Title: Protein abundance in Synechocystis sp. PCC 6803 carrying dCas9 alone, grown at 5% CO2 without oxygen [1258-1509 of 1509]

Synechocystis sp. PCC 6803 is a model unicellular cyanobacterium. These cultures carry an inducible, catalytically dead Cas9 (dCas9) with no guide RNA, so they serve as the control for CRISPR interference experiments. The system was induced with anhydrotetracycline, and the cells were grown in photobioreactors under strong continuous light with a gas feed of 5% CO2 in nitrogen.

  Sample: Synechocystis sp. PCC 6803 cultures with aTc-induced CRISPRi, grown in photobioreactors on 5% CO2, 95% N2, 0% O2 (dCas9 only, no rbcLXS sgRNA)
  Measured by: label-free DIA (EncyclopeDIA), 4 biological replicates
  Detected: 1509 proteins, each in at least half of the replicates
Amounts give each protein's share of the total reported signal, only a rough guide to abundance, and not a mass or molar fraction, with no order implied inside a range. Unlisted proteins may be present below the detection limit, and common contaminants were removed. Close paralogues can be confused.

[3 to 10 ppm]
gene_name,protein
aroE,Shikimate dehydrogenase (NADP(+))
aroK,Shikimate kinase
aroQ,3-dehydroquinate dehydratase
braG or livF,High-affinity branched-chain amino acid transport ATP-binding protein
ccsA,Cytochrome c biogenesis protein CcsA
clpS,ATP-dependent Clp protease adapter protein ClpS
codA,Cytosine deaminase
crtB,15-cis-phytoene synthase
cugP,UTP--glucose-1-phosphate uridylyltransferase
cysS,Cysteine--tRNA ligase
ddpX,D-alanyl-D-alanine dipeptidase
der,GTPase Der
dfa2,Putative diflavin flavoprotein A 2
dfa4,Putative diflavin flavoprotein A 4
era,GTPase Era
folD,Bifunctional protein FolD
ftrV,"Ferredoxin-thioredoxin reductase, variable chain"
gmhA,Phosphoheptose isomerase
hemA,Glutamyl-tRNA reductase
hemJ,Protoporphyrinogen IX oxidase
hslO,33 kDa chaperonin
hsp17,"16.6 kDa small heat shock protein, molecular chaperon"
im30,Chloroplast membrane-associated 30 kD protein
isiB,Flavodoxin
kaiB2,Circadian clock protein KaiB2
lytR,Membrane bound protein LytR
malK,Cytoplasmic membrane protein for maltose uptake
MgdE,Monoglucosyldiacylglycerol epimerase
mnmA,tRNA-specific 2-thiouridylase MnmA
murI,Glutamate racemase
murT,Lipid II isoglutaminyl synthase (glutamine-hydrolyzing) subunit MurT
nadA,Quinolinate synthase
nadB,L-aspartate oxidase
nadC,Probable nicotinate-nucleotide pyrophosphorylase [carboxylating]
parC,DNA topoisomerase 4 subunit A
pcyA,Phycocyanobilin:ferredoxin oxidoreductase
pdxA,4-hydroxythreonine-4-phosphate dehydrogenase
pfkA1,ATP-dependent 6-phosphofructokinase 1
ponA,Penicillin-binding protein 1A
ppk,Polyphosphate kinase
prfB,Peptide chain release factor 2
rbcX,RuBisCO chaperone RbcX
rfbF,Alpha-D-glucose-1-phosphate cytidylyltransferase
rfbJ,RfbJ protein
rfbU,Mannosyltransferase B
ribBA,Riboflavin biosynthesis protein RibBA
ribD,Riboflavin biosynthesis protein RibD
rpaA,DNA-binding dual master transcriptional regulator RpaA
rsmA,Ribosomal RNA small subunit methyltransferase A
sll0038,PatA subfamily
sll0066,Sll0066 protein
sll0069,Sll0069 protein
sll0147,Sll0147 protein
sll0169,Sll0169 protein
sll0176,Sll0176 protein
sll0195,ATP-dependent proteinase BsgA
sll0216,Sll0216 protein
sll0318,Sll0318 protein
sll0376,Sll0376 protein
sll0385,Putative ABC transporter ATP-binding protein sll0385
sll0396,OmpR subfamily
sll0413,Sll0413 protein
sll0415,Uncharacterized ABC transporter ATP-binding protein sll0415
sll0659,Sll0659 protein
sll0925,Uncharacterized protein sll0925
sll0995,Sll0995 protein
sll1005,Regulatory protein for beta-lactamase
sll1173,Sll1173 protein
sll1280,Sll1280 protein
sll1290,Uncharacterized ribonuclease sll1290
sll1329,Monophosphatase
sll1381,Sll1381 protein
sll1477,Sll1477 protein
sll1481,Sll1481 protein
sll1489,Sll1489 protein
sll1504,Sll1504 protein
sll1505,Sll1505 protein
sll1512,Uncharacterized HTH-type transcriptional regulator sll1512
sll1570,Sll1570 protein
sll1634,Sll1634 protein
sll1702,Ycf51-like protein
sll1770,Uncharacterized protein sll1770
sll1884,Sll1884 protein
sll1895,Uncharacterized protein sll1895
sll5066,Sll5066 protein
sll7043,Uncharacterized protein
sll7087,CRISPR type III-associated protein domain-containing protein
slr0065,Slr0065 protein
slr0076,Iron-sulfur cluster assembly SufBD family protein slr0076
slr0208,peptidylprolyl isomerase
slr0233,Thioredoxin-like protein slr0233
slr0245,Uncharacterized protein slr0245
slr0267,Ribosome biogenesis GTPase A
slr0334,Slr0334 protein
slr0362,Slr0362 protein
slr0378,7-beta-(4-carbaxybutanamido)cephalosporanic acid acylase
slr0397,Slr0397 protein
slr0418,Slr0418 protein
slr0427,CinA-like protein
slr0454,Cation or drug efflux system protein
slr0459,Slr0459 protein
slr0516,Uncharacterized protein slr0516
slr0592,Slr0592 protein
slr0682,Histidinol dehydrogenase homolog
slr0748,Slr0748 protein
slr0787,Bifunctional NMN adenylyltransferase/Nudix hydrolase
slr0867,Slr0867 protein
slr0887,Slr0887 protein
slr0953,sucrose-phosphate phosphatase
slr0955,Uncharacterized tRNA/rRNA methyltransferase slr0955
slr0967,Slr0967 protein
slr1024,Slr1024 protein
slr1087,Slr1087 protein
slr1100,Slr1100 protein
slr1104,Slr1104 protein
slr1122,Slr1122 protein
slr1143,Slr1143 protein
slr1167,Uncharacterized oxidoreductase slr1167
slr1173,Slr1173 protein
slr1210,Slr1210 protein
slr1235,Slr1235 protein
slr1315,Slr1315 protein
slr1395,Slr1395 protein
slr1419,Uncharacterized SufE-like protein slr1419
slr1421,Slr1421 protein
slr1467,Precorrin isomerase
slr1512,Slr1512 protein
slr1533,Slr1533 protein
slr1612,Slr1612 protein
slr1661,Slr1661 protein
slr1686,Slr1686 protein
slr1704,Slr1704 protein
slr1717,Uncharacterized protein slr1717
slr1721,Slr1721 protein
slr1724,Slr1724 protein
slr1739,Photosystem II reaction center Psb28 protein
slr1767,Slr1767 protein
slr1815,Slr1815 protein
slr1816,Slr1816 protein
slr1927,Slr1927 protein
slr1931,Slr1931 protein
slr1951,Slr1951 protein
slr1972,Uncharacterized PIN and TRAM-domain containing protein slr1972
slr1975,Renin-binding protein
slr1983,histidine kinase
slr2011,Slr2011 protein
slr2047,PhoH-like protein
slr2059,Ferredoxin
slr2084,Slr2084 protein
slr2122,Slr2122 protein
slr2124,Short-chain alcohol dehydrogenase family
slr5018,Slr5018 protein
slr5071,Uncharacterized protein
slr5110,Uncharacterized protein
slr6011,Slr6011 protein
slr6043,Slr6043 protein
slr6095,site-specific DNA-methyltransferase (adenine-specific)
slr8015,ParA family plasmid partitioning protein
slr8016,Plasmid partitioning protein
sohA,HtaR suppressor protein
ssl0353,Ssl0353 protein
ssl2420,Ssl2420 protein
ssl5095,Antitoxin
ssl6035,Ssl6035 protein
ssr0657,Ssr0657 protein
thiL,Thiamine-monophosphate kinase
trmJ,tRNA (cytidine/uridine-2'-O-)-methyltransferase TrmJ
trpD,Anthranilate phosphoribosyltransferase
uvrB,UvrABC system protein B
ycf35,Ycf35
zntC,Periplasmic binding protein component of an ABC type zinc uptake transporter

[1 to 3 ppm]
gene,protein_name
ackA,Acetate kinase
bioF,Putative 8-amino-7-oxononanoate synthase
ctpA,Carboxyl-terminal-processing protease
mrcA,Penicillin-binding protein 1B
mutS2,Endonuclease MutS2
nadE,Glutamine-dependent NAD(+) synthetase
nhaS3,High-affinity Na(+)/H(+) antiporter NhaS3
obg,GTPase Obg
rimP,Ribosome maturation factor RimP
rsmI,Ribosomal RNA small subunit methyltransferase I
ski2,Antiviral protein
sll0048,Sll0048 protein
sll0068,Sll0068 protein
sll0183,Sll0183 protein
sll0254,Sll0254 protein
sll0325,Sll0325 protein
sll0471,Sll0471 protein
sll0489,ABC transporter
sll0565,Sll0565 protein
sll0815,Sll0815 protein
sll0827,Sll0827 protein
sll0888,Sll0888 protein
sll1123,Sll1123 protein
sll1138,Sll1138 protein
sll1272,Sll1272 protein
sll1273,Sll1273 protein
sll1291,PatA subfamily
sll1359,Sll1359 protein
sll1388,Universal stress protein Sll1388
sll1507,Sll1507 protein
sll1582,Sll1582 protein
sll1584,Sll1584 protein
sll1672,Circadian input-output histidine kinase CikA
sll1673,histidine kinase
sll1950,Sll1950 protein
sll7044,Sll7044 protein
slr0007,Slr0007 protein
slr0209,Slr0209 protein
slr0254,Slr0254 protein
slr0306,Slr0306 protein
slr0351,Slr0351 protein
slr0386,Slr0386 protein
slr0401,Spermidine/putrescine-binding periplasmic protein
slr0482,Slr0482 protein
slr0545,Auxin-induced protein
slr0572,Slr0572 protein
slr0587,Slr0587 protein
slr0613,Slr0613 protein
slr0654,Slr0654 protein
slr0723,Slr0723 protein
slr1053,Slr1053 protein
slr1397,Slr1397 protein
slr1485,Slr1485 protein
slr1752,Slr1752 protein
slr1771,Slr1771 protein
slr1799,Slr1799 protein
slr1814,Slr1814 protein
slr7054,Uncharacterized protein
spkF,Serine/threonine-protein kinase F
ssl1533,Ssl1533 protein
ssl7038,Ssl7038 protein
sucC,Succinate--CoA ligase
surE,5'-nucleotidase SurE
ycf46,Uncharacterized AAA domain-containing protein ycf46

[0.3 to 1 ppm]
gene,protein_name
glmM,Phosphoglucosamine mutase
hypB,Hydrogenase maturation factor HypB
murG,UDP-N-acetylglucosamine--N-acetylmuramyl-(pentapeptide) pyrophosphoryl-undecaprenol N-acetylglucosamine transferase
queC,7-cyano-7-deazaguanine synthase
rffM,UDP-N-acetyl-D-mannosaminuronic acid transferase
sll0005,Uncharacterized protein sll0005
sll0540,Sll0540 protein
sll0790,histidine kinase
sll1135,Sll1135 protein
sll5048,Sll5048 protein
slr0556,Pyridoxal phosphate homeostasis protein
slr1037,CheY subfamily
slr1206,Slr1206 protein
slr1232,Slr1232 protein
slr1610,Slr1610 protein
slr1618,Slr1618 protein

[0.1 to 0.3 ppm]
gene_name,protein_name
sll5004,Sll5004 protein